MATR3, Matrin-3, Chlorocebus sabaeus [A0A0D9RKW3]

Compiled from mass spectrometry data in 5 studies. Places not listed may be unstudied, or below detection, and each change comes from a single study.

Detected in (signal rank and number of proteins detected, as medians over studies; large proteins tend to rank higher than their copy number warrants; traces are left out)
Vero E6 cells; #250 of 5100 (2 studies, 180 to 310)
Vero E6 cells (Chlorocebus sabaeus with Severe acute respiratory syndrome coronavirus 2); #230 of 4300 (4 studies, 140 to 490)
COS-7 cells; #330 of 7900 (1 study)